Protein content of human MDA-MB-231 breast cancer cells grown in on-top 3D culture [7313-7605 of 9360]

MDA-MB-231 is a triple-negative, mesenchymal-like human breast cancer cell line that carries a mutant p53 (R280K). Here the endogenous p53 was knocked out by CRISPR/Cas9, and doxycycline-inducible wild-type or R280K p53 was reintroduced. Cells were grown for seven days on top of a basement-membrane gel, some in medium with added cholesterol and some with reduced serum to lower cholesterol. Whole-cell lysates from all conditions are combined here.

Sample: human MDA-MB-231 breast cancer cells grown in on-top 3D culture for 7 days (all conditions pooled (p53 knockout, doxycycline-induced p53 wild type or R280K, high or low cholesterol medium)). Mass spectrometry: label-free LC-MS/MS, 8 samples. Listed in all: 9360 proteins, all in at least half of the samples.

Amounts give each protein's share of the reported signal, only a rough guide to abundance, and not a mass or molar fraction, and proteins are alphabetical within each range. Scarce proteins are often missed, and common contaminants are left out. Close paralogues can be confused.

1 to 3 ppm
Adhesion G protein-coupled receptor L1 (ADGRL1); Adiponectin receptor protein 1 (ADIPOR1); Beta-2 adrenergic receptor (ADRB2); Actin filament-associated protein 1-like 1 (AFAP1L1); Ankyrin-3 (ANK3); Serine/threonine-protein phosphatase 6 regulatory ankyrin repeat subunit B (ANKRD44); Amyloid beta precursor protein binding family B member 1 (APBB1); DNA dC->dU-editing enzyme APOBEC-3D (APOBEC3D); Apolipoprotein E (APOE); Apolipoprotein L1 (APOL1); Apolipoprotein L3 (APOL3); Arginase-2, mitochondrial (ARG2).
Rho guanine nucleotide exchange factor 16 (ARHGEF16); Rho guanine nucleotide exchange factor 26 (ARHGEF26); Ankyrin repeat and SOCS box protein 3 (ASB3); Histone chaperone ASF1A (ASF1A); Cell death regulator Aven (AVEN); N-acetyllactosaminide beta-1,3-N-acetylglucosaminyltransferase 2 (B3GNT2); Lactosylceramide 1,3-N-acetyl-beta-D-glucosaminyltransferase (B3GNT5); Beta-1,4 N-acetylgalactosaminyltransferase 1 (B4GALNT1); BRCA1-associated RING domain protein 1 (BARD1); Bcl-2-binding component 3, isoforms 1/2 (BBC3); BCL-6 corepressor (BCOR); Transcription factor TFIIIB component B'' homolog (BDP1).
BCL2/adenovirus E1B 19 kDa protein-interacting protein 2 (BNIP2); B box and SPRY domain-containing protein (BSPRY); BTB/POZ domain-containing protein 2 (BTBD2); BTB/POZ domain-containing protein 8 (BTBD8); Protein BTG1 (BTG1); Complement C4-A (C4A); Voltage-dependent calcium channel subunit alpha-2/delta-2 (CACNA2D2); Calpain-5 (CAPN5); Coiled-coil domain-containing protein 102A (CCDC102A); Coiled-coil domain-containing protein 8 (CCDC8); Coiled-coil domain-containing protein 85B (CCDC85B); Coiled-coil domain-containing protein 85C (CCDC85C).
G1/S-specific cyclin-D1 (CCND1); Serine/threonine-protein kinase MRCK gamma (CDC42BPG); Cadherin-1 (CDH1); Cyclin-dependent kinase inhibitor 1B (CDKN1B); Cerebellar degeneration-related protein 2-like (CDR2L); Cadherin EGF LAG seven-pass G-type receptor 1 (CELSR1); Cadherin EGF LAG seven-pass G-type receptor 2 (CELSR2); Centrosomal protein of 120 kDa (CEP120); Properdin (CFP); Rab proteins geranylgeranyltransferase component A 2 (CHML); Calcium and integrin-binding protein 1 (CIB1); CBY1-interacting BAR domain-containing protein 1 (CIBAR1).
CCR4-NOT transcription complex subunit 6 (CNOT6); Collagen alpha-1(XIII) chain (COL13A1); Coronin-1A (CORO1A); Capping protein-inhibiting regulator of actin dynamics (CRACD); Cryptochrome-1 (CRY1); Casein kinase I isoform gamma-1 (CSNK1G1); Casein kinase I isoform gamma-3 (CSNK1G3); Cystatin-M (CST6); Carboxy-terminal domain RNA polymerase II polypeptide A small phosphatase 2 (CTDSP2); Cathepsin O (CTSO); Ubiquitin carboxyl-terminal hydrolase CYLD (CYLD); DDB1- and CUL4-associated factor 15 (DCAF15).
mRNA-decapping enzyme 1B (DCP1B); DENN domain-containing protein 2D (DENND2D); DENN domain-containing protein 5B (DENND5B); Diacylglycerol kinase delta (DGKD); Dolichol kinase (DOLK); Dipeptidase 1 (DPEP1); Diphthine methyltransferase (DPH7); Protein C-mannosyl-transferase DPY19L3 (DPY19L3); DNA damage-regulated autophagy modulator protein 2 (DRAM2); Dystrobrevin beta (DTNB); tRNA-dihydrouridine(16/17) synthase [NAD(P)(+)]-like (DUS1L); ELL-associated factor 1 (EAF1).
ETS-related transcription factor Elf-3 (ELF3); ETS-related transcription factor Elf-4 (ELF4); ETS domain-containing protein Elk-3 (ELK3); ER membrane protein complex subunit 6 (EMC6); Endosome-associated-trafficking regulator 1 (ENTR1); Band 4.1-like protein 3 (EPB41L3); DNA excision repair protein ERCC-8 (ERCC8); Glutamate-rich protein 1 (ERICH1); ERO1-like protein beta (ERO1B); Ethanolamine kinase 1 (ETNK1); ETS translocation variant 5 (ETV5); Protein phosphatase EYA3 (EYA3).
Coagulation factor IX (F9); Protein FAM110A (FAM110A); Protein FAM118A (FAM118A); Protein FAM204A (FAM204A); F-box/LRR-repeat protein 12 (FBXL12); F-box/LRR-repeat protein 2 (FBXL2); F-box/WD repeat-containing protein 4 (FBXW4); Ferredoxin-2, mitochondrial (FDX2); FYVE, RhoGEF and PH domain-containing protein 6 (FGD6); FHF complex subunit HOOK-interacting protein 1A (FHIP1A); FIGNL1-interacting regulator of recombination and mitosis (FIRRM); Ribitol-5-phosphate transferase FKTN (FKTN).
FLYWCH family member 2 (FLYWCH2); Folliculin-interacting protein 1 (FNIP1); Forkhead box protein C1 (FOXC1); FAD-dependent oxidoreductase domain-containing protein 2 (FOXRED2); FUN14 domain-containing protein 1 (FUNDC1); GDP-D-glucose phosphorylase 1 (GDPGP1); Glycoprotein integral membrane protein 1 (GINM1); Glycerol kinase 2 (GK2); G-protein-signaling modulator 2 (GPSM2); Growth factor receptor-bound protein 7 (GRB7); General transcription factor IIH subunit 2-like protein (GTF2H2C); GDNF-inducible zinc finger protein 1 (GZF1).
Factor VII-activating protease (HABP2); Histone deacetylase 4 (HDAC4); MTRF1L release factor glutamine methyltransferase (HEMK1); HLA class I histocompatibility antigen, B alpha chain (HLA-B); HLA class I histocompatibility antigen, alpha chain F (HLA-F); HSPB1-associated protein 1 (HSPBAP1); DNA-binding protein inhibitor ID-1 (ID1); Intraflagellar transport protein 57 homolog (IFT57); Insulin-like growth factor-binding protein 1 (IGFBP1); Insulin-like growth factor-binding protein 2 (IGFBP2); IQ calmodulin-binding motif-containing protein 1 (IQCB1); Interferon-stimulated gene 20 kDa protein (ISG20).
Protein Jade-3 (JADE3); Protein Jumonji (JARID2); Josephin-1 (JOSD1); Junctophilin-1 (JPH1); Transcription factor Jun (JUN); Kelch-like protein 12 (KLHL12); Kelch-like protein 15 (KLHL15); Kelch-like protein 20 (KLHL20); Leptin receptor gene-related protein (LEPROT); Protein lin-37 homolog (LIN37); LIM and cysteine-rich domains protein 1 (LMCD1); Lipase maturation factor 1 (LMF1).
Low-density lipoprotein receptor-related protein 4 (LRP4); Melanoma-associated antigen C2 (MAGEC2); Mitogen-activated protein kinase kinase kinase 2 (MAP3K2); Mediator of RNA polymerase II transcription subunit 13-like (MED13L); Myocyte-specific enhancer factor 2A (MEF2A); rRNA N(6)-adenosine-methyltransferase METTL5 (METTL5); Microfibril-associated glycoprotein 3 (MFAP3); Major facilitator superfamily domain-containing protein 3 (MFSD3); Mid1-interacting protein 1 (MID1IP1); Mitotic interactor and substrate of PLK1 (MISP); Vacuolar fusion protein MON1 homolog A (MON1A); Macrophage mannose receptor 1 (MRC1).
Myocardin-related transcription factor A (MRTFA); Male-specific lethal 1 homolog (MSL1); Metallothionein-1H (MT1H); Protein MTSS 2 (MTSS2); Structure-specific endonuclease subunit MUS81 (MUS81); Unconventional myosin-X (MYO10); N-alpha-acetyltransferase 40 (NAA40); N-alpha-acetyltransferase 80 (NAA80); NGFI-A-binding protein 2 (NAB2); Beta-soluble NSF attachment protein (NAPB); Alpha/beta-tubulin-N-acetyltransferase 9 (NAT9); Nuclear distribution protein nudE-like 1 (NDEL1).
NADH dehydrogenase [ubiquinone] 1 alpha subcomplex assembly factor 8 (NDUFAF8); Endonuclease 8-like 2 (NEIL2); Nuclear factor of activated T-cells, cytoplasmic 2 (NFATC2); Ninein (NIN); NIPA-like protein 3 (NIPAL3); NF-kappa-B inhibitor-interacting Ras-like protein 1 (NKIRAS1); Histone-lysine N-methyltransferase, H3 lysine-36 specific (NSD1); Netrin-4 (NTN4); OTU domain-containing protein 7B (OTUD7B); Platelet-activating factor acetylhydrolase 2, cytoplasmic (PAFAH2); Serine/threonine-protein kinase PAK 6 (PAK6); Partitioning defective 3 homolog B (PARD3B).
POZ-, AT hook-, and zinc finger-containing protein 1 (PATZ1); Poly(rC)-binding protein 4 (PCBP4); Protocadherin-1 (PCDH1); Protocadherin gamma-B2 (PCDHGB2); Polycomb group RING finger protein 5 (PCGF5); PDZ and LIM domain protein 3 (PDLIM3); Peroxisome biogenesis factor 2 (PEX2); Phagosome assembly factor 1 (PHAF1); Sesquipedalian-1 (PHETA1); Pleckstrin homology-like domain family B member 3 (PHLDB3); Glucosaminyl-phosphatidylinositol-acyltransferase PIGW (PIGW); Serine/threonine-protein kinase PLK4 (PLK4).
Plexin-B3 (PLXNB3); DNA-directed RNA polymerase II subunit RPB9 (POLR2I); Nuclear envelope pore membrane protein POM 121 (POM121); Proteasome maturation protein (POMP); Ribonuclease P protein subunit p20 (POP7); Phosphopantothenoylcysteine decarboxylase (PPCDC); Protein phosphatase 1H (PPM1H); Protein phosphatase 1 regulatory subunit 15B (PPP1R15B); Serine/threonine-protein phosphatase 2A regulatory subunit B'' subunit alpha (PPP2R3A); Vitamin K-dependent protein S (PROS1); Presenilin-2 (PSEN2); Polypyrimidine tract-binding protein 2 (PTBP2).
Prothymosin alpha (PTMA); Tyrosine-protein phosphatase non-receptor type 21 (PTPN21); tRNA pseudouridine synthase Pus10 (PUS10); Ras-related protein Rab-25 (RAB25); Ras-related protein Rab-30 (RAB30); DNA repair protein RAD51 homolog 1 (RAD51); RAD51-associated protein 1 (RAD51AP1); Cell cycle checkpoint control protein RAD9A (RAD9A); Ras-related protein Rap-2a (RAP2A); Ras GTPase-activating protein 4 (RASA4); Probable RNA-binding protein 18 (RBM18); RE1-silencing transcription factor (REST).
E3 ubiquitin-protein ligase rififylin (RFFL); Transcription factor RFX3 (RFX3); Ras and Rab interactor 2 (RIN2); RecQ-mediated genome instability protein 1 (RMI1); RecQ-mediated genome instability protein 2 (RMI2); Ribonuclease H1 (RNASEH1); E3 ubiquitin-protein ligase RNF115 (RNF115); E3 ubiquitin ligase RNF121 (RNF121); E3 ubiquitin-protein ligase RNF6 (RNF6); Selenoprotein M (SELENOM); Semaphorin-4G (SEMA4G); Sentrin-specific protease 7 (SENP7).
SH2B adapter protein 1 (SH2B1); SH2B adapter protein 3 (SH2B3); Spindle and kinetochore-associated protein 2 (SKA2); S-phase kinase-associated protein 2 (SKP2); Mitochondrial adenyl nucleotide antiporter SLC25A23 (SLC25A23); Solute carrier family 25 member 36 (SLC25A36); Solute carrier family 25 member 44 (SLC25A44); Equilibrative nucleoside transporter 2 (SLC29A2); Solute carrier family 35 member E2B (SLC35E2B); Neutral amino acid uniporter 4 (SLC36A4); Beta-1-syntrophin (SNTB1); Suppressor of cytokine signaling 6 (SOCS6).
Protein spinster homolog 1 (SPNS1); Protein sprouty homolog 1 (SPRY1); SRC kinase signaling inhibitor 1 (SRCIN1); Protein phosphatase Slingshot homolog 2 (SSH2); CMP-N-acetylneuraminate-beta-galactosamide-alpha-2,3-sialyltransferase 1 (ST3GAL1); StAR-related lipid transfer protein 13 (STARD13); Stomatin-like protein 1 (STOML1); Syntaxin-binding protein 4 (STXBP4); Sulfotransferase 1B1 (SULT1B1); Transcription factor SPT20 homolog (SUPT20H); Transcription initiation protein SPT3 homolog (SUPT3H); STAGA complex 65 subunit gamma (SUPT7L).
Transcriptional adapter 2-alpha (TADA2A); Transport and Golgi organization protein 2 homolog (TANGO2); Tapasin-related protein (TAPBPL); Threonine--tRNA ligase 2, cytoplasmic (TARS3); Telomeric repeat-binding factor 1 (TERF1); Calcineurin B homologous protein 3 (TESC); Homeobox protein TGIF1 (TGIF1); Thiamine-triphosphatase (THTPA); Cytotoxic granule associated RNA binding protein TIA1 (TIA1); TRAF-interacting protein with FHA domain-containing protein A (TIFA); Bax inhibitor 1 (TMBIM6); Voltage-gated chloride channel TMC4 (TMC4).
Transmembrane and coiled-coil domains protein 1 (TMCC1); E3 ubiquitin-protein ligase TM129 (TMEM129); Transmembrane protein 132A (TMEM132A); Transmembrane protein 53 (TMEM53); Transmembrane protein 92 (TMEM92); Trimethyllysine dioxygenase, mitochondrial (TMLHE); Tumor necrosis factor receptor superfamily member 12A (TNFRSF12A); Mitochondrial import receptor subunit TOM5 homolog (TOMM5); TNF receptor-associated factor 4 (TRAF4); Trafficking kinesin-binding protein 1 (TRAK1); TPR and ankyrin repeat-containing protein 1 (TRANK1); Trafficking protein particle complex subunit 2 (TRAPPC2).
E3 ubiquitin-protein ligase TRIM65 (TRIM65); E3 ubiquitin-protein ligase TRIM8 (TRIM8); tRNA methyltransferase 10 homolog A (TRMT10A); TSC22 domain family protein 1 (TSC22D1); Thioredoxin-like protein 4B (TXNL4B); Ubinuclein-2 (UBN2); Protein unc-119 homolog A (UNC119); Versican core protein (VCAN); Transcription cofactor vestigial-like protein 4 (VGLL4); WD repeat and FYVE domain-containing protein 2 (WDFY2); WD repeat-containing protein 19 (WDR19); Protein KIBRA (WWC1).
Xylosyltransferase 2 (XYLT2); Protein YAE1 homolog (YAE1); Zinc finger BED domain-containing protein 4 (ZBED4); Zinc finger CCCH domain-containing protein 3 (ZC3H3); Palmitoyltransferase ZDHHC18 (ZDHHC18); Palmitoyltransferase ZDHHC7 (ZDHHC7); Zinc finger protein with KRAB and SCAN domains 4 (ZKSCAN4); Zinc finger matrin-type protein 2 (ZMAT2); Zinc finger MIZ domain-containing protein 2 (ZMIZ2); Zinc finger protein 280D (ZNF280D); Zinc finger protein 358 (ZNF358); Zinc finger protein 416 (ZNF416).
Zinc finger protein 570 (ZNF570); Zinc finger protein 639 (ZNF639); Zinc finger protein 771 (ZNF771); E3 ubiquitin-protein ligase ZNRF1 (ZNRF1); Zinc finger and SCAN domain-containing protein 21 (ZSCAN21).